**A0A090XDF6 – Putative host cell transcription factor hcfc1, Ixodes ricinus**

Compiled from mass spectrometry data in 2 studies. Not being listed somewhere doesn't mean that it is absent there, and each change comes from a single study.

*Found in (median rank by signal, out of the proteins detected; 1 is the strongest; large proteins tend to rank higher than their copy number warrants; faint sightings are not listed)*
midgut: no. 650 of 1100 (1 study)

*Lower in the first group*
midgut of Ixodes ricinus nymphs | two days of feeding vs unfed | quantified only in unfed (n=3)
midgut of Ixodes ricinus nymphs | fully fed vs unfed | quantified only in unfed (n=3)
midgut of adult female Ixodes ricinus ticks | 5 days of feeding vs unfed | quantified only in Unfed (n=3)